== Proteome of blood-fed midguts from the insecticide-susceptible New Orleans strain of Aedes aegypti (rows 1–479 of 2874) ==

Adult female Aedes aegypti of the New Orleans laboratory strain, a standard insecticide-susceptible reference, were fed washed rabbit red blood cells through an artificial membrane. Their midguts were dissected five days later, once the blood meal was fully digested, and pooled for protein analysis. The midgut digests food and is a major site of detoxification enzymes such as cytochrome P450s.

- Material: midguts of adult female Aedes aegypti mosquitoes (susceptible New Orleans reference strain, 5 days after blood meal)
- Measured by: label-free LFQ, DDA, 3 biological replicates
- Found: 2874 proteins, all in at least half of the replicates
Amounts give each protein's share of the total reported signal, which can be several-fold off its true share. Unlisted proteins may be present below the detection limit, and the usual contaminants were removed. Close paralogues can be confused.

AAEL011197-PA (AaeL_AAEL011197): 2.9%; AAEL005733-PB (AaeL_AAEL005733): 1.9%; ATP synthase subunit alpha (AaeL_AAEL012175): 1.4%; Sodium/potassium-transporting ATPase subunit alpha (AAEL012062): 1.4%; Elongation factor 1-alpha (23687516): 1.2%; ATP synthase subunit beta (AaeL_AAEL002827): 0.96%; Uncharacterized protein (5566099): 0.91%; V-type proton ATPase catalytic subunit A (VhaA): 0.73%; RRM domain-containing protein (5565266): 0.68%; Spectrin beta chain (AaeL_AAEL005845): 0.67%; ADP/ATP translocase (5565544): 0.66%; Protein disulfide-isomerase (AaeL_AAEL000641): 0.63%; AAEL011905-PA (AaeL_AAEL011905): 0.63%; AAEL004500-PA (AaeL_AAEL004500): 0.63%.
Alpha-aminoadipic semialdehyde synthase, mitochondrial (5565118): 0.61%; Aconitate hydratase, mitochondrial (AaeL_AAEL012897): 0.61%; arginine kinase (5571596): 0.61%; Histone H4 (AaeL_AAEL003863): 0.6%; Uncharacterized protein (5574458): 0.59%; Glyceraldehyde-3-phosphate dehydrogenase (23687404): 0.58%; Tubulin beta chain (AaeL_AAEL002851): 0.58%; glutamate dehydrogenase [NAD(P)(+)] (AaeL_AAEL010464): 0.56%; Histone H2B (AaeL_AAEL015683): 0.56%; Carbonic anhydrase (5565700): 0.55%; aldehyde dehydrogenase (NAD(+)) (5575285): 0.54%; Enolase (AaeL_AAEL001668): 0.52%; AAEL001872-PA (VDAC): 0.51%; Malate dehydrogenase, mitochondrial (AaeL_AAEL008166): 0.48%.
1-Cys peroxiredoxin (5574193): 0.46%; Catalase (CAT1B): 0.45%; Staphylococcal nuclease domain-containing protein 1 (5573778): 0.45%; Probable citrate synthase 1, mitochondrial (AAEL002956/AAEL011789): 0.43%; Mitochondrial-processing peptidase subunit beta (AaeL_AAEL005435): 0.43%; Transferrin-like domain-containing protein (5575085): 0.41%; AAEL008093-PA (AaeL_AAEL008093): 0.41%; Heat shock protein 60 (5575032): 0.41%; AAEL011604-PA (AaeL_AAEL011604): 0.41%; Uncharacterized protein (5572931): 0.39%; Coactosin-like protein (5571976): 0.39%; Small ribosomal subunit protein uS4 (5572284): 0.39%; AAEL005432-PA (AaeL_AAEL005432): 0.38%; AAEL000294-PA (AaeL_AAEL000294): 0.37%.
AAEL011551-PA (AaeL_AAEL011551): 0.37%; Small ribosomal subunit protein eS1 (AAEL005901): 0.36%; Fructose-bisphosphate aldolase (AaeL_AAEL005766): 0.35%; Tubulin alpha chain (AaeL_AAEL006642): 0.35%; Myosin tail domain-containing protein (5574161): 0.35%; 60S ribosomal protein L7a (AaeL_AAEL005722): 0.35%; transketolase (5564768): 0.33%; Small ribosomal subunit protein RACK1 (5580329): 0.33%; Histone H3 (AaeL_AAEL006158): 0.32%; Vacuolar proton pump subunit B (VATB): 0.32%; Large ribosomal subunit protein uL30 (5580259): 0.32%; Calmodulin (5580239): 0.32%; Oligomycin sensitivity conferral protein (5573968): 0.31%; Ribosomal protein L4 (5572725): 0.31%.
Heat shock cognate 70 (110680223): 0.3%; 40S ribosomal protein S7 (5572090): 0.3%; 60S acidic ribosomal protein P0 (AaeL_AAEL010821): 0.29%; Calreticulin (AaeL_AAEL001005): 0.29%; Uncharacterized protein (5573319): 0.29%; Pyruvate kinase (AaeL_AAEL012576): 0.29%; Glutamine synthetase (AaeL_AAEL001887): 0.29%; 40S ribosomal protein S3 (5570243): 0.28%; AAEL004369-PA (AaeL_AAEL004369): 0.28%; 14-3-3 protein zeta (14-3-3zeta): 0.28%; Large ribosomal subunit protein uL13 (5572470): 0.28%; AAEL002761-PH (AaeL_AAEL002761): 0.27%; Small ribosomal subunit protein uS13 (5572365): 0.27%; alpha-glucosidase (5565453): 0.27%.
Farnesoic acid O-methyl transferase-like protein (5566220): 0.26%; Histone H2A (AaeL_AAEL003687): 0.26%; Actin depolymerizing factor (5579795): 0.26%; AaeL_AAEL005269: 0.26%; Large ribosomal subunit protein eL33 (5566843): 0.26%; Elongation factor 1-gamma (5574648): 0.26%; Heat shock protein 83 (AaeL_AAEL011708): 0.25%; 40S ribosomal protein S8 (AaeL_AAEL008103): 0.25%; Mitochondrial cytochrome c (5564878): 0.25%; Superoxide dismutase (CUSOD3_b): 0.25%; Small ribosomal subunit protein uS9 (RpS16): 0.25%; Ubiquitin-ribosomal protein eS31 fusion protein (AaeL_AAEL013536): 0.25%; V-type proton ATPase subunit E (5575718): 0.24%; Small ribosomal subunit protein uS17 (RpS11): 0.24%.
60S ribosomal protein L18a (AaeL_AAEL006785): 0.24%; AAEL001411-PB (AaeL_AAEL001411): 0.24%; Small ribosomal subunit protein uS5 (5572968): 0.24%; Large ribosomal subunit protein uL16 (110676831): 0.23%; Large ribosomal subunit protein eL18 (RpL18): 0.23%; Large ribosomal subunit protein uL22 (RpL17): 0.22%; Large ribosomal subunit protein uL18 (RpL5): 0.22%; AAEL004088-PC (AaeL_AAEL004088): 0.22%; Aconitate hydratase (AaeL_AAEL008216): 0.22%; Large ribosomal subunit protein eL6 (5570244): 0.22%; VOC domain-containing protein (5572023): 0.22%; Triosephosphate isomerase (AaeL_AAEL002542): 0.22%; Large ribosomal subunit protein eL14 (AaeL_AAEL011447): 0.22%; Peptidyl-prolyl cis-trans isomerase (AaeL_AAEL011758): 0.22%.
AAEL012697-PA (AaeL_AAEL012697): 0.21%; AAEL005401-PB (AaeL_AAEL005401): 0.21%; 60S ribosomal protein L21 (AaeL_AAEL007715): 0.21%; Cytochrome c oxidase subunit 5A, mitochondrial (5565701): 0.21%; Cytochrome c oxidase subunit 4 (AaeL_AAEL013009): 0.21%; Uncharacterized protein (5575993): 0.21%; AAEL000951-PB (AaeL_AAEL000951): 0.21%; vesicle-fusing ATPase (5573545): 0.21%; L-gulonate 3-dehydrogenase (AaeL_AAEL008006): 0.2%; Ribosomal protein S5 (5578313): 0.2%; Peptidase M20 dimerisation domain-containing protein (5571265): 0.2%; thioredoxin-disulfide reductase (NADPH) (5576472): 0.2%; Small ribosomal subunit protein uS2 (AAEL008083): 0.2%; 40S ribosomal protein S19 (AaeL_AAEL010756): 0.2%.
14-3-3 protein epsilon (5574404): 0.2%; glutathione transferase (GSTS1): 0.19%; 40S ribosomal protein S15/S22 (AaeL_AAEL009151): 0.19%; Actin-1 (ACT-1): 0.19%; ATP synthase subunit gamma (AaeL_AAEL008848): 0.19%; AAEL011105-PA (AaeL_AAEL011105): 0.19%; Eukaryotic initiation factor 4A (5577723): 0.19%; 2-oxoglutarate dehydrogenase, mitochondrial (AaeL_AAEL006721): 0.19%; glutathione transferase (GSTX1): 0.19%; Aspartate aminotransferase (mAAT): 0.18%; Nucleoside diphosphate kinase (AaeL_AAEL012359): 0.18%; 40S ribosomal protein S12 (AaeL_AAEL010299): 0.18%; 60S ribosomal protein L30 (AaeL_AAEL005220): 0.18%; AAEL002565-PA (AaeL_AAEL002565): 0.18%.
AAEL006090-PA (AaeL_AAEL006090): 0.18%; Small ribosomal subunit protein eS28 (5568465): 0.18%; Translationally-controlled tumor protein homolog (Tctp): 0.18%; NADH-ubiquinone oxidoreductase 75 kDa subunit, mitochondrial (AaeL_AAEL012552): 0.18%; Cytochrome c oxidase subunit (AaeL_AAEL008880): 0.18%; Elongation factor 1 beta/delta chain (5571785): 0.18%; Eukaryotic translation initiation factor 5A (AaeL_AAEL003835): 0.17%; AAEL002539-PA (AaeL_AAEL002539): 0.17%; 40S ribosomal protein S15 (5575105): 0.17%; Succinate dehydrogenase (quinone) (AaeL_AAEL010608): 0.17%; Large ribosomal subunit protein eL28 (110675493): 0.17%; 40S ribosomal protein S10 (5573413): 0.17%; AAEL012282-PC (AaeL_AAEL012282): 0.17%; AAEL004647-PA (AaeL_AAEL004647): 0.17%.
AAEL002978-PA (AaeL_AAEL002978): 0.17%; ATP synthase F1 subunit epsilon (5564516): 0.17%; AAEL002457-PB (AaeL_AAEL002457): 0.17%; Ribosomal protein (AaeL_AAEL013221): 0.17%; NADP-dependent oxidoreductase domain-containing protein (5564118): 0.16%; D-3-phosphoglycerate dehydrogenase (5566353): 0.16%; Clathrin heavy chain (AaeL_AAEL013614): 0.16%; Large ribosomal subunit protein uL6 (5569529): 0.16%; Adenosylhomocysteinase (AaeL_AAEL005524): 0.16%; 40S ribosomal protein S13 (40sRpS13): 0.16%; Small ribosomal subunit protein eS6 (RpS6): 0.16%; Glycerol-3-phosphate dehydrogenase (AaeL_AAEL001593): 0.16%; V-type proton ATPase subunit C (AaeL_AAEL005173): 0.16%; 60S ribosomal protein L2/L8 (AaeL_AAEL000987): 0.16%.
Transgelin (AaeL_AAEL006922): 0.16%; Malate dehydrogenase (AaeL_AAEL007707): 0.15%; Dihydrolipoyl dehydrogenase (AaeL_AAEL006928): 0.15%; Regucalcin (AaeL_AAEL000757): 0.15%; Electron transfer flavoprotein subunit alpha (5578532): 0.15%; Isocitrate dehydrogenase (AaeL_AAEL000454): 0.15%; AAEL012631-PA (AaeL_AAEL012631): 0.15%; Aminopeptidase (AaeL_AAEL012778): 0.15%; Protein disulfide-isomerase (AaeL_AAEL001432): 0.15%; Ribosomal protein L15 (AaeL_AAEL012736): 0.15%; Phosphoglycerate kinase (PGK): 0.15%; alpha-glucosidase (5565454): 0.15%; Moesin/ezrin/radixin homolog 1 (Moe): 0.15%; Profilin (AaeL_AAEL013353): 0.14%.
Leukotriene A(4) hydrolase (AaeL_AAEL003666): 0.14%; Heat shock protein 83 (5576841): 0.14%; Succinate--CoA ligase (AAEL011746): 0.14%; RRM domain-containing protein (23687536): 0.14%; 60S ribosomal protein L34 (AaeL_AAEL009341): 0.14%; alpha-glucosidase (AaeL_AAEL003434): 0.14%; AAEL006242-PA (AaeL_AAEL006242): 0.14%; AAEL010382-PA (AaeL_AAEL010382): 0.14%; AAEL005515-PA (AaeL_AAEL005515): 0.14%; Serpin domain-containing protein (5569575): 0.14%; 40S ribosomal protein S17 (AaeL_AAEL004175): 0.14%; Uncharacterized protein (5574604): 0.14%; Large ribosomal subunit protein uL23 N-terminal domain-containing protein (23687936): 0.14%; AAEL015464-PA (AaeL_AAEL015464): 0.14%.
NADH dehydrogenase [ubiquinone] 1 alpha subcomplex subunit 9, mitochondrial (5571907): 0.14%; Uncharacterized protein (5566110): 0.14%; 60S ribosomal protein L11 (5577034): 0.14%; Pyruvate carboxylase (AaeL_AAEL009691): 0.14%; AAEL004227-PA (AAEL004227): 0.14%; AAEL005429-PA (AaeL_AAEL005429): 0.13%; Small ribosomal subunit protein uS11 (RpS14): 0.13%; Isocitrate dehydrogenase (AaeL_AAEL000746): 0.13%; Laminin A chain (AaeL_AAEL008773): 0.13%; Phosphoserine aminotransferase (AaeL_AAEL012578): 0.13%; alanine transaminase (AaeL_AAEL009872): 0.13%; 40S ribosomal protein S23 (AaeL_AAEL012686): 0.13%; AAEL000044-PB (AaeL_AAEL000044): 0.13%; Polyadenylate-binding protein (AaeL_AAEL010318): 0.13%.
AAEL008801-PA (AaeL_AAEL008801): 0.13%; V-type proton ATPase subunit H (5568081): 0.13%; NADH dehydrogenase [ubiquinone] 1 alpha subcomplex subunit 10, mitochondrial (AaeL_AAEL012950): 0.13%; 40S ribosomal protein S2 (AaeL_AAEL014562): 0.13%; AAEL003046-PA (AaeL_AAEL003046): 0.13%; long-chain-fatty-acid--CoA ligase (AaeL_AAEL005740): 0.13%; 4-Hydroxybutyrate CoA-transferase, putative (5578926): 0.12%; Large ribosomal subunit protein P2 (AaeL_AAEL014583): 0.12%; Succinate--CoA ligase (AaeL_AAEL006833): 0.12%; Trifunctional enzyme subunit alpha, mitochondrial (AaeL_AAEL010146): 0.12%; AAEL003415-PA (AaeL_AAEL003415): 0.12%; Uncharacterized protein (5578292): 0.12%; Glucose-6-phosphate isomerase (AaeL_AAEL012994): 0.12%; Moesin/ezrin/radixin homolog 1 (AaeL_AAEL007888): 0.12%.
AAEL009583-PA (AaeL_AAEL009583): 0.12%; 10 kDa heat shock protein, mitochondrial (5579901): 0.12%; MICOS complex subunit MIC60 (AaeL_AAEL010004): 0.12%; 60S acidic ribosomal protein P1 (AaeL_AAEL003530): 0.12%; 60S ribosomal protein L36 (AaeL_AAEL000010): 0.12%; Uncharacterized protein (5571832): 0.12%; Prohibitin (5571854): 0.12%; AAEL007010-PA (CYP6AG4): 0.12%; 40S ribosomal protein S20 (AaeL_AAEL009506): 0.12%; AAEL004112-PA (TPX2): 0.11%; ATP synthase-coupling factor 6, mitochondrial (AaeL_AAEL002813): 0.11%; Pyruvate dehydrogenase E1 component subunit beta (AaeL_AAEL004338): 0.11%; AAEL012243-PA (AaeL_AAEL012243): 0.11%; Medium-chain specific acyl-CoA dehydrogenase, mitochondrial (5564469): 0.11%.
Alpha-actinin, sarcomeric (AaeL_AAEL007306): 0.11%; Large ribosomal subunit protein eL31 (RpL31): 0.11%; 60S ribosomal protein L26 (5567070): 0.11%; cathepsin L (AaeL_AAEL002833): 0.11%; Electron transfer flavoprotein subunit beta (AaeL_AAEL005056): 0.11%; Eukaryotic translation initiation factor 3 subunit A (eIF3-S10): 0.11%; Uncharacterized protein (5573031): 0.11%; Large ribosomal subunit protein eL24 (5570432): 0.11%; AAEL006222-PA (AaeL_AAEL006222): 0.11%; glutaryl-CoA dehydrogenase (ETF) (5565282): 0.11%; Pyridoxal kinase (5572209): 0.11%; aldehyde dehydrogenase (NAD(+)) (AaeL_AAEL009029): 0.11%; Lethal(2) giant larvae protein (AaeL_AAEL009932): 0.11%; Putative tropomyosin invertebrate (5575995): 0.11%.
fumarate hydratase (5570205): 0.11%; Peptidase M24 domain-containing protein (5576082): 0.11%; Phosphatidylethanolamine-binding protein (5569310): 0.11%; K Homology domain-containing protein (5570534): 0.1%; Elongation factor Tu (AaeL_AAEL008517): 0.1%; AAEL014275-PA (AaeL_AAEL014275): 0.1%; AAEL013629-PA (AaeL_AAEL013629): 0.1%; Succinate dehydrogenase [ubiquinone] iron-sulfur subunit, mitochondrial (AaeL_AAEL010330): 0.1%; AAEL012733-PA (AaeL_AAEL012733): 0.1%; Galectin (GALE12): 0.1%; Protein disulfide-isomerase A6 homolog (5572836): 0.1%; Persulfide dioxygenase ETHE1, mitochondrial (AaeL_AAEL009700): 0.1%; Probable enoyl-CoA hydratase, mitochondrial (5563904): 0.1%; Large ribosomal subunit protein eL22 (AaeL_AAEL007771): 0.1%.
Phosphoglycerate mutase (AaeL_AAEL006070): 0.1%; Phosphotransferase (AaeL_AAEL009387): 0.1%; AAEL009764-PA (AaeL_AAEL009764): 0.1%; AAEL005324-PA (AaeL_AAEL005324): 0.098%; glutamate synthase (NADH) (AaeL_AAEL014768): 0.098%; NADH dehydrogenase [ubiquinone] flavoprotein 1, mitochondrial (AaeL_AAEL007681): 0.098%; CCHC-type domain-containing protein (23687839): 0.097%; AAEL017153-PA (AaeL_AAEL017153): 0.095%; Troponin I (5574015): 0.095%; Ferrochelatase (AaeL_AAEL005415): 0.094%; AAEL004646-PA (AaeL_AAEL004646): 0.093%; AAEL009795-PA (AaeL_AAEL009795): 0.093%; Ribosomal protein L37 (23687618): 0.092%; ATP synthase F(1) complex subunit delta, mitochondrial (AaeL_AAEL002504): 0.092%.
Annexin (AaeL_AAEL011302): 0.091%; Cytochrome b-c1 complex subunit Rieske, mitochondrial (AaeL_AAEL003675): 0.091%; Adenylate kinase (Adk2): 0.09%; Large ribosomal subunit protein eL13 (AaeL_AAEL005097): 0.09%; Large ribosomal subunit protein uL14 (RpL23-A): 0.088%; AAEL008697-PA (AaeL_AAEL008697): 0.088%; Uncharacterized protein (5565156): 0.088%; Peptidyl-prolyl cis-trans isomerase (AAEL013279): 0.088%; Transcription factor BTF3 (AaeL_AAEL012271): 0.087%; Hyaluronan/mRNA-binding protein domain-containing protein (5569984): 0.087%; GTP-binding nuclear protein (AaeL_AAEL009287): 0.085%; AAEL014821-PB (AaeL_AAEL014821): 0.085%; AAEL009955-PA (AaeL_AAEL009955): 0.084%; Sulfide:quinone oxidoreductase, mitochondrial (AaeL_AAEL002107): 0.084%.
Complex III subunit 9 (5570020): 0.084%; Nucleoplasmin core domain-containing protein (5578927): 0.084%; Lysosomal aspartic protease (AAEL006169): 0.083%; 60S ribosomal protein L35 (AaeL_AAEL005629): 0.081%; Electron transfer flavoprotein-ubiquinone oxidoreductase (AaeL_AAEL007526): 0.081%; T-complex protein 1 subunit gamma (AaeL_AAEL010063): 0.081%; AAEL003658-PA (AaeL_AAEL003658): 0.081%; Hypothetical conserved protein (5571609): 0.081%; Glycerol-3-phosphate dehydrogenase (AaeL_AAEL003873): 0.08%; AAEL017315-PA (AaeL_AAEL017315): 0.08%; AAEL010754-PA (AaeL_AAEL010754): 0.08%; 40S ribosomal protein S29 (AaeL_AAEL007824): 0.079%; Prolyl endopeptidase (5571557): 0.079%; NADH dehydrogenase [ubiquinone] 1 beta subcomplex subunit 9 (5580036): 0.079%.
Transaldolase (AaeL_AAEL009389): 0.078%; Cytosol aminopeptidase (5577354): 0.078%; RRM domain-containing protein (5578748): 0.078%; Actin-interacting protein 1 (5575377): 0.078%; AAEL014889-PA (AaeL_AAEL014889): 0.077%; Obg-like ATPase 1 (AaeL_AAEL002160): 0.077%; V-type proton ATPase subunit a (AaeL_AAEL006390): 0.077%; Sodium/hydrogen exchanger (AaeL_AAEL001503): 0.077%; Uncharacterized protein (5578382): 0.076%; AAEL012618-PA (AaeL_AAEL012618): 0.076%; Galectin (GALE8B_b): 0.076%; Cytochrome b-c1 complex subunit 7 (AaeL_AAEL007868): 0.076%; Rab GDP dissociation inhibitor (AaeL_AAEL012904): 0.076%; 60S ribosomal protein L32 (AaeL_AAEL003396): 0.075%.
Tubulin beta chain (AaeL_AAEL005052): 0.075%; AAEL011089-PA (AaeL_AAEL011089): 0.075%; AAEL002501-PA (AaeL_AAEL002501): 0.075%; Bifunctional glutamate/proline--tRNA ligase (AaeL_AAEL005801): 0.074%; Uncharacterized protein (23687442): 0.074%; Complex I-49kD (5574746): 0.074%; Peroxiredoxin-5 (5568784): 0.073%; dihydrolipoyllysine-residue acetyltransferase (5564492): 0.073%; 60S ribosomal protein L44 (AaeL_AAEL003942): 0.073%; AAEL010467-PA (AaeL_AAEL010467): 0.073%; K Homology domain-containing protein (23687901): 0.072%; Cytochrome c1, heme protein, mitochondrial (5575492): 0.072%; Nucleosome-binding factor SPN POB3 subunit (5574783): 0.072%; Pyruvate dehydrogenase E1 component subunit alpha (AaeL_AAEL005308): 0.072%.
Eukaryotic translation initiation factor 3 subunit C (eIF3-S8): 0.072%; glutathione transferase (GSTD11): 0.072%; Aminopeptidase (AaeL_AAEL012918): 0.071%; AAEL002031-PA (CYP12F7): 0.07%; Uncharacterized protein (5577423): 0.07%; ATP synthase subunit d, mitochondrial (AaeL_AAEL004423): 0.07%; V-type proton ATPase subunit G (AaeL_AAEL012819): 0.07%; AAEL012614-PA (AaeL_AAEL012614): 0.07%; 60S ribosomal protein L27 (AaeL_AAEL014838): 0.069%; AAEL002879-PA (AaeL_AAEL002879): 0.069%; threonine--tRNA ligase (AaeL_AAEL001206): 0.068%; Thioredoxin domain-containing protein 17 (AaeL_AAEL012116): 0.068%; Dihydrolipoyllysine-residue succinyltransferase component of 2-oxoglutarate dehydrogenase complex, mitochondrial (AaeL_AAEL002764): 0.067%; AAEL002178-PA (AAEL002178): 0.067%.
AAEL005187-PA (AaeL_AAEL005187): 0.067%; Uncharacterized protein (5577322): 0.067%; Peptidylprolyl isomerase (AaeL_AAEL003303): 0.066%; ATP synthase subunit g (5568078): 0.066%; 60S ribosomal protein L37 (AaeL_AAEL013272): 0.066%; Translocon-associated protein subunit delta (5577687): 0.066%; AAEL000328-PA (AaeL_AAEL000328): 0.066%; Cytochrome c oxidase subunit VIIa (5569566): 0.065%; Thioredoxin (AaeL_AAEL010777): 0.065%; Alanine--tRNA ligase (5569067): 0.065%; Calponin (AaeL_AAEL008303): 0.065%; Uncharacterized protein (5571685): 0.065%; Uncharacterized protein (5580173): 0.065%; AAEL006634-PA (AaeL_AAEL006634): 0.065%.
acetyl-CoA C-acyltransferase (5574197): 0.064%; AAEL008358-PA (AaeL_AAEL008358): 0.064%; Coatomer subunit alpha (AaeL_AAEL013098): 0.064%; AAEL001022-PA (AaeL_AAEL001022): 0.064%; AAEL006866-PA (AaeL_AAEL006866): 0.063%; RNA helicase (AaeL_AAEL004453): 0.063%; Adenylyl cyclase-associated protein (AaeL_AAEL013074): 0.063%; ATP-binding cassette sub-family B member 6 (AaeL_AAEL008134): 0.063%; Isopropylmalate dehydrogenase-like domain-containing protein (5573976): 0.063%; RNA-binding protein musashi/mRNA cleavage and polyadenylation factor I complex subunit HRP1 (5570318): 0.062%; T-complex protein 1 subunit theta (AaeL_AAEL012746): 0.062%; AAEL007761-PA (AaeL_AAEL007761): 0.062%; Eukaryotic translation initiation factor 3 subunit L (AAEL009617): 0.062%; Protein transport protein Sec61 subunit beta (AaeL_AAEL013989): 0.062%.
Choline/carnitine acyltransferase domain-containing protein (5574713): 0.062%; Transgelin (AaeL_AAEL006872): 0.061%; E1 ubiquitin-activating enzyme (5566596): 0.061%; AAEL004829-PA (AaeL_AAEL004829): 0.06%; Uncharacterized protein (5572967): 0.06%; Fumarylacetoacetase-like C-terminal domain-containing protein (5566901): 0.06%; Delta-1-pyrroline-5-carboxylate synthase (5568426): 0.06%; Carboxylic ester hydrolase (AaeL_AAEL017071): 0.059%; Vinculin (5567126): 0.059%; Dipeptidyl peptidase 3 (AaeL_AAEL002870): 0.059%; Farnesol dehydrogenase (SDR-1): 0.059%; Uncharacterized protein (5571153): 0.059%; ATP-citrate synthase (AaeL_AAEL004297): 0.059%; Glutathione peroxidase (GPXH1): 0.058%.
La-related protein 1 (AaeL_AAEL009073): 0.058%; Uncharacterized protein (5565954): 0.058%; Eukaryotic translation initiation factor 3 subunit B (eIF3-S9): 0.058%; AAEL002829-PA (AAEL002829): 0.057%; NADPH--cytochrome P450 reductase (AaeL_AAEL003349): 0.057%; dipeptidase E (AaeL_AAEL014671): 0.057%; Cytochrome b-c1 complex subunit 8 (5566059): 0.057%; Inorganic pyrophosphatase (AaeL_AAEL003193): 0.057%; Glucosidase II subunit alpha (AaeL_AAEL010599): 0.057%; Cytochrome b-c1 complex subunit 6 (AaeL_AAEL010801): 0.056%; Ketoreductase domain-containing protein (5570230): 0.056%; protein-glutamine gamma-glutamyltransferase (5568609): 0.056%; Isocitrate dehydrogenase (AaeL_AAEL010143): 0.055%; CHK kinase-like domain-containing protein (5563971): 0.055%.
NADP-dependent oxidoreductase domain-containing protein (5564124): 0.055%; AAEL013936-PD (SRPN4): 0.055%; T-complex protein 1 subunit beta (AaeL_AAEL007650): 0.055%; AAEL009680-PA (AaeL_AAEL009680): 0.055%; T-complex protein 1 subunit eta (5578459): 0.055%; GMP synthase (glutamine-hydrolyzing) (5572671): 0.054%; Isoleucine--tRNA ligase, cytoplasmic (AaeL_AAEL000388): 0.054%; Probable methylmalonate-semialdehyde/malonate-semialdehyde dehydrogenase [acylating], mitochondrial (AAEL001134): 0.054%; AAEL000541-PA (AaeL_AAEL000541): 0.054%; Nucleolar protein 56 (23687841): 0.053%; Histidine triad family zinc-binding protein (AaeL_AAEL012200): 0.053%; Phosphate carrier protein, mitochondrial (5574516): 0.053%; Tryptophan 2,3-dioxygenase (AAEL000428): 0.053%; Uncharacterized protein (5574626): 0.053%.
ATP synthase subunit b (110680561): 0.053%; Acyl-coenzyme A oxidase (AaeL_AAEL008574): 0.052%; Eukaryotic translation initiation factor 2 subunit 1 (AaeL_AAEL013675): 0.052%; T-complex protein 1 subunit delta (AaeL_AAEL007702): 0.052%; Coatomer subunit beta (AaeL_AAEL004546): 0.052%; Uridine 5'-monophosphate synthase (AaeL_AAEL011309): 0.052%; AAEL008862-PA (AaeL_AAEL008862): 0.052%; NADH:ubiquinone oxidoreductase NDUFV2/24 kDa subunit (5566654): 0.052%; Small ubiquitin-related modifier (AaeL_AAEL015064): 0.052%; Tr-type G domain-containing protein (23687788): 0.052%; AAEL011195-PA (AaeL_AAEL011195): 0.051%; AAEL005605-PA (AaeL_AAEL005605): 0.051%; Trans-1,2-dihydrobenzene-1,2-diol dehydrogenase (AaeL_AAEL009951): 0.051%; Vacuolar H+-ATPase V1 sector subunit D (5572478): 0.051%.
NADH dehydrogenase [ubiquinone] iron-sulfur protein 6, mitochondrial (AaeL_AAEL001210): 0.051%; Uncharacterized protein (5568406): 0.051%; Uncharacterized protein (5564053): 0.05%; Rho GDP-dissociation inhibitor 3 (5577094): 0.05%; 40S ribosomal protein S21 (AaeL_AAEL004503): 0.05%; AAEL004010-PC (AaeL_AAEL004010): 0.05%; AAEL003514-PA (AaeL_AAEL003514): 0.05%; Hypoxia up-regulated protein 1 (AaeL_AAEL017263): 0.049%; AAEL004065-PA (AaeL_AAEL004065): 0.049%; Fatty acid synthase (AaeL_AAEL001194): 0.048%; Aminopeptidase (AaeL_AAEL005821): 0.048%; AAEL012866-PA (AaeL_AAEL012866): 0.048%; AAEL005102-PA (AaeL_AAEL005102): 0.048%; AAEL013466-PA (AaeL_AAEL013466): 0.048%.
AAEL007201-PA (AaeL_AAEL007201): 0.048%; 3-hydroxyisobutyrate dehydrogenase (AaeL_AAEL013904): 0.048%; Malic enzyme (AAEL001091): 0.048%; Glyoxylate reductase/hydroxypyruvate reductase (5564976): 0.048%; T-complex protein 1 subunit epsilon (AAEL801237): 0.047%; Uncharacterized protein (5571937): 0.047%; NADH dehydrogenase [ubiquinone] 1 beta subcomplex subunit 10 (5572650): 0.047%; Glycine--tRNA ligase (5566973): 0.047%; AAEL010014-PA (AaeL_AAEL010014): 0.047%; Uncharacterized protein (5577289): 0.047%; AAEL005292-PA (AaeL_AAEL005292): 0.047%; Aspartate aminotransferase (AaeL_AAEL012579): 0.047%; Phosphatidylinositol transfer protein N-terminal domain-containing protein (5564179): 0.047%; AAEL006040-PA (AAEL006040): 0.046%.
AAEL008278-PA (AaeL_AAEL008278): 0.046%; NADH dehydrogenase [ubiquinone] 1 alpha subcomplex subunit 2 (5580278): 0.046%; AaeL_AAEL012207: 0.046%; Serine protease V (AaeL_AAEL008085): 0.046%; alpha-glucosidase (5565450): 0.046%; DUF4780 domain-containing protein (5568303): 0.046%; thioredoxin-dependent peroxiredoxin (5578147): 0.046%; Complement component 1 q subcomponent binding protein-like protein (AaeL_AAEL011090): 0.045%; serine--tRNA ligase (5565854): 0.045%; AAEL010818-PA (AaeL_AAEL010818): 0.045%; Galectin (GALE2): 0.045%; AAEL001301-PA (AaeL_AAEL001301): 0.045%; Lysosomal cathepsin B (CAT-B3): 0.045%; Xaa-Pro dipeptidase (AaeL_AAEL008893): 0.045%.
3-hydroxyacyl-CoA dehydrogenase type-2 (AaeL_AAEL009324): 0.045%; V-type proton ATPase subunit F (AAEL002464): 0.044%; Uncharacterized protein (5575242): 0.044%; AAEL010697-PA (AaeL_AAEL010697): 0.044%; Eukaryotic translation initiation factor 3 subunit M (AAEL004347): 0.044%; Uncharacterized protein (5573117): 0.044%; Ketoreductase domain-containing protein (23687553): 0.044%; Mitochondrial import inner membrane translocase subunit (5567494): 0.044%; Uncharacterized protein (5578794): 0.044%; Uncharacterized protein (5569222): 0.044%; S-(hydroxymethyl)glutathione dehydrogenase (AaeL_AAEL006458): 0.044%; NADP+-dependent farnesol dehydrogenase 2 (FOHSDR-2): 0.043%; Methionine--tRNA ligase, cytoplasmic (AaeL_AAEL014709): 0.043%; Short/branched chain specific acyl-CoA dehydrogenase, mitochondrial (5569333): 0.043%.
Cytochrome b5 (AaeL_AAEL014935): 0.043%; Death-associated protein 1 (5563910): 0.043%; AAEL000159-PA (AaeL_AAEL000159): 0.043%.

Energy and ion-transport machinery sits near the top, including ATP synthase alpha and beta subunits, the sodium/potassium ATPase alpha subunit and the V-type proton ATPase catalytic subunit. The two ion pumps drive transport across the gut epithelium. Mitochondrial enzymes such as aconitase, malate dehydrogenase and glutamate dehydrogenase also rank highly, as do catalase and a 1-Cys peroxiredoxin.